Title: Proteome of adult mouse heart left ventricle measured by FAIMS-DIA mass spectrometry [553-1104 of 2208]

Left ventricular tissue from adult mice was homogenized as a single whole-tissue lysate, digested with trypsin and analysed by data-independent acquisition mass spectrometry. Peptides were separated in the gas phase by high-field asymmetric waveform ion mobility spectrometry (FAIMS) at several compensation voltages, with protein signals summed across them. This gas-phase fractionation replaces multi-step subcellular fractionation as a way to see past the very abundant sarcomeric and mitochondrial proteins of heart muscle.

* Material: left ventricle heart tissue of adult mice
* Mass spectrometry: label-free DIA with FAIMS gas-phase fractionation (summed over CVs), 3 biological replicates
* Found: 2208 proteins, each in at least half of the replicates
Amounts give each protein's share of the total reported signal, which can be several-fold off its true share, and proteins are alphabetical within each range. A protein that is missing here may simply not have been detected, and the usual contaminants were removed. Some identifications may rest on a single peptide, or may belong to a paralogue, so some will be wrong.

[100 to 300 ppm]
* Abat [P61922]
* Abcb8 [Q9CXJ4]
* Aco1 [P28271]
* Acot7 [Q91V12]
* Actn1 [Q7TPR4]
* Actn4 [P57780]
* Actr1b [Q8R5C5]
* Actr2 [P61161]
* Actr3 [Q99JY9]
* Adk [P55264]
* Adsl [P54822]
* Afg1l [Q3V384]
* Afg3l2 [Q8JZQ2]
* Ak2 [Q9WTP6]
* Akr1b8 [P45377]
* Anxa3 [O35639]
* Anxa4 [P97429]
* Ap2m1 [P84091]
* Apip [Q9WVQ5]
* Apoh [Q01339]
* Arl6ip5 [Q8R5J9]
* Armc1 [Q9D7A8]
* Asph [Q8BSY0]
* Atp2a3 [Q64518]
* Bcs1l [Q9CZP5]
* Btf3 [Q64152]
* C3 [P01027]
* Cacna2d1 [O08532]
* Capns1 [O88456]
* Cct8 [P42932]
* Cfl1 [P18760]
* Chtf18 [Q8BIW9]
* Cmbl [Q8R1G2]
* Cmpk1 [Q9DBP5]
* Coq10b [Q3THF9]
* Coq5 [Q9CXI0]
* Coq9 [Q8K1Z0]
* Cox15 [Q8BJ03]
* Cox20 [Q9D7J4]
* Cox5b [P19536]
* Crip2 [Q9DCT8]
* Ctsb [P10605]
* Ddx1 [Q91VR5]
* Ddx39b [Q9Z1N5]
* Dglucy [Q8BH86]
* Dhrs11 [Q3U0B3]
* Dnaja2 [Q9QYJ0]
* Dpysl3 [Q62188]
* Echdc2 [Q3TLP5]
* Eprs1 [Q8CGC7]
* F2 [P19221]
* Fahd1 [Q8R0F8]
* Fahd2a [Q3TC72]
* Fgg [Q8VCM7]
* Flna [Q8BTM8]
* G3bp1 [P97855]
* Gbe1 [Q9D6Y9]
* Gja1 [P23242]
* Gk [Q64516]
* Glo1 [Q9CPU0]
* Gnb2 [P62880]
* Gnpat [P98192]
* Gpx4 [O70325]
* Hnrnpa1 [P49312]
* Hnrnpab [Q99020]
* Hnrnpm [Q9D0E1]
* Hook3 [Q8BUK6]
* Hsp90aa1 [P07901]
* Hspa12b [Q9CZJ2]
* Hspa4l [P48722]
* Hspb2 [Q99PR8]
* Hyou1 [Q9JKR6]
* Ipo5 [Q8BKC5]
* Isca2 [Q9DCB8]
* Isoc1 [Q91V64]
* Kank2 [Q8BX02]
* Kars1 [Q99MN1]
* Lmna [P48678]
* Lnpep [Q8C129]
* Lypla1 [P97823]
* Mapre2 [Q8R001]
* Me1 [P06801]
* Memo1 [Q91VH6]
* Mrpl19 [Q9D338]
* Mrpl21 [Q9D1N9]
* Mrpl4 [Q9DCU6]
* Mrpl44 [Q9CY73]
* Mtch1 [Q791T5]
* Mug1 [P28665]
* Myo1c [Q9WTI7]
* Myzap [Q3UIJ9]
* Nampt [Q99KQ4]
* Nap1l4 [Q78ZA7]
* Nars2 [Q8BGV0]
* Naxd [Q9CZ42]
* Ndufa5 [Q9CPP6]
* Ndufaf3 [Q9JKL4]
* Ndufaf4 [Q9D1H6]
* Nit1 [Q8VDK1]
* Nmt1 [O70310]
* Npepl1 [Q6NSR8]
* Npm1 [Q61937]
* Nqo1 [Q64669]
* Nqo2 [Q9JI75]
* Nt5c3a [Q9D020]
* Nt5dc3 [Q3UHB1]
* Ola1 [Q9CZ30]
* Oxsm [Q9D404]
* Paics [Q9DCL9]
* Pc [Q05920]
* Pdk4 [O70571]
* Pitrm1 [Q8K411]
* Postn [Q62009]
* Ppa1 [Q9D819]
* Ppp1cb [P62141]
* Prkaca [P05132]
* Psmb2 [Q9R1P3]
* Psmc2 [P46471]
* Psmc4 [P54775]
* Psmd2 [Q8VDM4]
* Psmd3 [P14685]
* Psmd7 [P26516]
* Psmd8 [Q9CX56]
* Ptgr2 [Q8VDQ1]
* Ptrh2 [Q8R2Y8]
* Rab1b [Q9D1G1]
* Rab35 [Q6PHN9]
* Rpl18 [P35980]
* Rpl23a [P62751]
* Rpn1 [Q91YQ5]
* Rps11 [P62281]
* Rps13 [P62301]
* Rps23 [P62267]
* Rps28 [P62858]
* Rps9 [Q6ZWN5]
* Rras2 [P62071]
* Sar1b [Q9CQC9]
* Scarb2 [O35114]
* Sec13 [Q9D1M0]
* Septin7 [O55131]
* Serpinc1 [P32261]
* Sgcb [P82349]
* Slc27a1 [Q60714]
* Slc2a4 [P14142]
* Slc4a1 [P04919]
* Slc8a1 [P70414]
* Sorbs2 [Q3UTJ2]
* Speg [Q62407]
* Spr [Q64105]
* Srsf1 [Q6PDM2]
* Srsf7 [Q8BL97]
* Ssr1 [Q9CY50]
* Stip1 [Q60864]
* Stom [P54116]
* Stoml2 [Q99JB2]
* Surf4 [Q64310]
* Syncrip [Q7TMK9]
* Tcap [O70548]
* Tigar [Q8BZA9]
* Tkt [P40142]
* Tln2 [Q71LX4]
* Tmem11 [Q8BK08]
* Tnnc1 [P19123]
* Tomm70 [Q9CZW5]
* Tsfm [Q9CZR8]
* Ttc38 [A3KMP2]
* Ttr [P07309]
* Twf2 [Q9Z0P5]
* Txnrd1 [Q9JMH6]
* Uba3 [Q8C878]
* Unc45b [Q8CGY6]
* Uqcc1 [Q9CWU6]

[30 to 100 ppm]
* Abcb7 [Q61102]
* Abcc9 [P70170]
* Abce1 [P61222]
* Ablim1 [Q8K4G5]
* Acacb [E9Q4Z2]
* Acad8 [Q9D7B6]
* Ace [P09470]
* Acp6 [Q8BP40]
* Acsf2 [Q8VCW8]
* Acsf3 [Q3URE1]
* Adhfe1 [Q8R0N6]
* Agk [Q9ESW4]
* Ahcy [P50247]
* Aimp1 [P31230]
* Akr1a1 [Q9JII6]
* Alad [P10518]
* Aldh1b1 [Q9CZS1]
* Amacr [O09174]
* Ank2 [Q8C8R3]
* Ank3 [G5E8K5]
* Anxa1 [P10107]
* Anxa7 [Q07076]
* Ap1b1 [O35643]
* Apeh [Q8R146]
* Apmap [Q9D7N9]
* Apoa1 [Q00623]
* Aprt [P08030]
* Arpc1a [Q9R0Q6]
* Arpc4 [P59999]
* As3mt [Q91WU5]
* Aspn [Q99MQ4]
* Atic [Q9CWJ9]
* Atp1a2 [Q6PIE5]
* Atp2a1 [Q8R429]
* Atp6v1b2 [P62814]
* Atpaf1 [Q811I0]
* Atpaf2 [Q91YY4]
* Bag3 [Q9JLV1]
* Bcam [Q9R069]
* Bckdk [O55028]
* Blvra [Q9CY64]
* Bri3bp [Q8BXV2]
* Bzw2 [Q91VK1]
* C5 [P06684]
* C9 [P06683]
* Cab39 [Q06138]
* Camk2d [Q6PHZ2]
* Cap1 [P40124]
* Cap2 [Q9CYT6]
* Capn1 [O35350]
* Capza1 [P47753]
* Capzb [P47757]
* Cars2 [Q8BYM8]
* Cast [P51125]
* Cav2 [Q9WVC3]
* Cbr1 [P48758]
* Cd93 [O89103]
* Cdc37 [Q61081]
* Cdipt [Q8VDP6]
* Cds2 [Q99L43]
* Cfb [P04186]
* Cisd2 [Q9CQB5]
* Ckmt1 [P30275]
* Clptm1 [Q8VBZ3]
* Clu [Q06890]
* Cluh [Q5SW19]
* Cmas [Q99KK2]
* Cmya5 [Q70KF4]
* Cndp2 [Q9D1A2]
* Cnih4 [Q9CX13]
* Col15a1 [O35206]
* Col4a1 [P02463]
* Col6a6 [Q8C6K9]
* Comtd1 [Q8BIG7]
* Copa [Q8CIE6]
* Copb1 [Q9JIF7]
* Coro6 [Q920M5]
* Cp [Q61147]
* Cpox [P36552]
* Crk [Q64010]
* Ctnna2 [Q61301]
* Ctnna3 [Q65CL1]
* Ctnnb1 [Q02248]
* Cyb5r1 [Q9DB73]
* Cyb5r3 [Q9DCN2]
* Cygb [Q9CX80]
* Dap3 [Q9ER88]
* Dars1 [Q922B2]
* Ddb1 [Q3U1J4]
* Ddost [O54734]
* Dguok [Q9QX60]
* Dhdh [Q9DBB8]
* Dhodh [O35435]
* Dhx9 [O70133]
* Dnaja4 [Q9JMC3]
* Dpep1 [P31428]
* Dpp3 [Q99KK7]
* Dpt [Q9QZZ6]
* Dsg2 [O55111]
* Dusp3 [Q9D7X3]
* Dync1li1 [Q8R1Q8]
* Dysf [Q9ESD7]
* Echdc3 [Q9D7J9]
* Ecsit [Q9QZH6]
* Eef1d [P57776]
* Eef1g [Q9D8N0]
* Ehhadh [Q9DBM2]
* Eif3e [P60229]
* Eif4a2 [P10630]
* Eif5 [P59325]
* Eml2 [Q7TNG5]
* Erp29 [P57759]
* Esyt1 [Q3U7R1]
* Etfrf1 [Q91V16]
* Ezr [P26040]
* Fars2 [Q99M01]
* Fbln5 [Q9WVH9]
* Fdxr [Q61578]
* Fhl2 [O70433]
* Fis1 [Q9CQ92]
* Fkbp3 [Q62446]
* Flad1 [Q8R123]
* Flot1 [O08917]
* Flot2 [Q60634]
* Fn1 [P11276]
* Fnta [Q61239]
* Fscn1 [Q61553]
* Fxr1 [Q61584]
* G3bp2 [P97379]
* Galm [Q8K157]
* Ganab [Q8BHN3]
* Gars1 [Q9CZD3]
* Gart [Q64737]
* Gdi1 [P50396]
* Get3 [O54984]
* Gfm2 [Q8R2Q4]
* Gimap4 [Q99JY3]
* Glg1 [Q61543]
* Glod4 [Q9CPV4]
* Glrx3 [Q9CQM9]
* Glul [P15105]
* Gpc1 [Q9QZF2]
* Gpd1l [Q3ULJ0]
* Gpd2 [Q64521]
* Gpx1 [P11352]
* Grsf1 [Q8C5Q4]
* Gsk3b [Q9WV60]
* Gsn [P13020]
* Gstm5 [P48774]
* Gstz1 [Q9WVL0]
* Gyg1 [Q9R062]
* H1-0 [P10922]
* Hdhd5 [Q91WM2]
* Higd1a [Q9JLR9]
* Hint2 [Q9D0S9]
* Hmbs [P22907]
* Hnrnpc [Q9Z204]
* Hnrnpf [Q9Z2X1]
* Hp1bp3 [Q3TEA8]
* Hsd17b11 [Q9EQ06]
* Hspb6 [Q5EBG6]
* Hsph1 [Q61699]
* Htr2a [P35363]
* Htra2 [Q9JIY5]
* Iars1 [Q8BU30]
* Ilk [O55222]
* Impa1 [O55023]
* Inmt [P40936]
* Inpp5a [Q7TNC9]
* Ipo7 [Q9EPL8]
* Iqgap1 [Q9JKF1]
* Itga6 [Q61739]
* Itih2 [Q61703]
* Itpa [Q9D892]
* Kpna3 [O35344]
* Kpna4 [O35343]
* Ktn1 [Q61595]
* Lama4 [P97927]
* Lamp2 [P17047]
* Lman1 [Q9D0F3]
* Lman2 [Q9DBH5]
* Lpgat1 [Q91YX5]
* Lta4h [P24527]
* Macroh2a1 [Q9QZQ8]
* Map2k3 [O09110]
* Marchf5 [Q3KNM2]
* Mars1 [Q68FL6]
* Mars2 [Q499X9]
* Mcat [Q8R3F5]
* Mdp1 [Q9D967]
* Mecr [Q9DCS3]
* Mfap4 [Q9D1H9]
* Mif [P34884]
* Mmaa [Q8C7H1]
* Mrpl10 [Q3TBW2]
* Mrpl11 [Q9CQF0]
* Mrpl13 [Q9D1P0]
* Mrpl15 [Q9CPR5]
* Mrpl20 [Q9CQL4]
* Mrpl23 [O35972]
* Mrpl37 [Q921S7]
* Mrpl40 [Q9Z2Q5]
* Mrpl46 [Q9EQI8]
* Mrpl51 [Q9CPY1]
* Mrpl9 [Q99N94]
* Mrps15 [Q9DC71]
* Mrps2 [Q924T2]
* Mrps23 [Q8VE22]
* Mrps30 [Q9D0G0]
* Mrps34 [Q9JIK9]
* Mrps9 [Q9D7N3]
* Mrrf [Q9D6S7]
* Msra [Q9D6Y7]
* Mterf2 [Q8BKY8]
* Mtm1 [Q9Z2C5]
* Mtx1 [P47802]
* Myadm [O35682]
* Myh14 [Q6URW6]
* Myh3 [P13541]
* Myot [Q9JIF9]
* Naprt [Q8CC86]
* Naxe [Q8K4Z3]
* Ncl [P09405]
* Ndufa1 [O35683]
* Ndufa6 [Q9CQZ5]
* Ndufb1 [P0DN34]
* Ndufb3 [Q9CQZ6]
* Nedd4 [P46935]
* Nexn [Q7TPW1]
* Nid2 [O88322]
* Nlrx1 [Q3TL44]
* Nme1 [P15532]
* Nmnat3 [Q99JR6]
* Nrap [Q80XB4]
* Nubpl [Q9CWD8]
* Nudt13 [Q8JZU0]
* Nudt19 [P11930]
* Ociad1 [Q9CRD0]
* Oga [Q9EQQ9]
* Ogn [Q62000]
* Oplah [Q8K010]
* Osbp [Q3B7Z2]
* Otub1 [Q7TQI3]
* Oxsr1 [Q6P9R2]
* Pabpc1 [P29341]
* Pacsin2 [Q9WVE8]
* Pacsin3 [Q99JB8]
* Pafah1b1 [P63005]
* Pank4 [Q80YV4]
* Pcyox1 [Q9CQF9]
* Pdlim1 [O70400]
* Pdp1 [Q3UV70]
* Pdpr [Q7TSQ8]
* Perm1 [Q149B8]
* Pfkp [Q9WUA3]
* Pgp [Q8CHP8]
* Phpt1 [Q9DAK9]
* Plaa [P27612]
* Plg [P20918]
* Plin2 [P43883]
* Plin5 [Q8BVZ1]
* Pls3 [Q99K51]
* Pmpcb [Q9CXT8]
* Pnp [P23492]
* Pnpt1 [Q8K1R3]
* Popdc1 [Q9ES83]
* Ppib [P24369]
* Ppid [Q9CR16]
* Ppp1r7 [Q3UM45]
* Ppp2r5a [Q6PD03]
* Pptc7 [Q6NVE9]
* Prelp [Q9JK53]
* Prep [Q9QUR6]
* Prkaa2 [Q8BRK8]
* Prkacb [P68181]
* Prxl2b [Q9DB60]
* Psma6 [Q9QUM9]
* Psmb1 [O09061]
* Psmc1 [P62192]
* Psmc5 [P62196]
* Psmd13 [Q9WVJ2]
* Psmd6 [Q99JI4]
* Psme1 [P97371]
* Psme2 [P97372]
* Psmg1 [Q9JK23]
* Ptcd3 [Q14C51]
* Ptpa [P58389]
* Ptpn11 [P35235]
* Pxmp2 [P42925]
* Pygl [Q9ET01]
* Qars1 [Q8BML9]
* Rab14 [Q91V41]
* Ran [P62827]
* Rdh14 [Q9ERI6]
* Rdx [P26043]
* Rnh1 [Q91VI7]
* Rpl10a [P53026]
* Rpl15 [Q9CZM2]
* Rpl17 [Q9CPR4]
* Rpl18a [P62717]
* Rpl19 [P84099]
* Rpn2 [Q9DBG6]
* Rps15a [P62245]
* Rps18 [P62270]
* Rps24 [P62849]
* Rps6 [P62754]
* Rtcb [Q99LF4]
* Sacm1l [Q9EP69]
* Sar1a [P36536]
* Sccpdh [Q8R127]
* Scly [Q9JLI6]
* Scp2 [P32020]
* Scrn3 [Q3TMH2]
* Sdhd [Q9CXV1]
* Sec23a [Q01405]
* Septin2 [P42208]
* Serhl [Q9EPB5]
* Serpina1a [P07758]
* Serpina1b [P22599]
* Serpina3m [Q03734]
* Serpinb6 [Q60854]
* Serpinf2 [Q61247]
* Sgcg [P82348]
* Shmt2 [Q9CZN7]
* Sirt3 [Q8R104]
* Slc12a7 [Q9WVL3]
* Slc25a51 [Q5HZI9]
* Slc30a9 [Q5IRJ6]
* Snd1 [Q78PY7]
* Snrpd3 [P62320]
* Snrpe [P62305]
* Sord [Q64442]
* Sptb [P15508]
* Ssb [P32067]
* St13 [Q99L47]
* Suox [Q8R086]
* Supv3l1 [Q80YD1]
* Surf1 [P09925]
* Svil [Q8K4L3]
* Tagln [P37804]
* Taldo1 [Q93092]
* Tars2 [Q3UQ84]
* Tbrg4 [Q91YM4]
* Tcp1 [P11983]
* Tecr [Q9CY27]
* Tecrl [Q8BFZ1]
* Tfrc [Q62351]
* Timmdc1 [Q8BUY5]
* Tinagl1 [Q99JR5]
* Tmco1 [Q921L3]
* Tmed10 [Q9D1D4]
* Tmem109 [Q3UBX0]
* Tmx2 [Q9D710]
* Tom1l2 [Q5SRX1]
* Tpp2 [Q64514]
* Trmu [Q9DAT5]
* Tst [P52196]
* Tubb6 [Q922F4]
* Txlnb [Q8VBT1]
* Txn [P10639]
* Txnl1 [Q8CDN6]
* Txnrd2 [Q9JLT4]
* Ube2m [P61082]
* Ubxn6 [Q99PL6]
* Ucp3 [P56501]
* Usp14 [Q9JMA1]
* Usp9x [P70398]
* Vars1 [Q9Z1Q9]
* Vat1 [Q62465]
* Vps25 [Q9CQ80]
* Vps29 [Q9QZ88]
* Vtn [P29788]
* Vwa5a [Q99KC8]
* Xirp1 [O70373]
* Xpnpep1 [Q6P1B1]
* Xpo1 [Q6P5F9]
* Yars2 [Q8BYL4]
* Ykt6 [Q9CQW1]
* Ywhah [P68510]
* Ywhaq [P68254]